SEC14L2 – Isoform of F7DIB3, SEC14 like lipid binding 2 in Equus caballus

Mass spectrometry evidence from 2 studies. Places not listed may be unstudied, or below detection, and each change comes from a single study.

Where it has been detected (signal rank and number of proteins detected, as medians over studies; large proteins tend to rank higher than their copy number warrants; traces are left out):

  right atrium  no. 1400 of 3000 (1 study)
  left ventricle  no. 1300 of 2700 (1 study)
  left atrium  no. 1500 of 3100 (1 study)
  articular cartilage  no. 1700 of 3000 (1 study)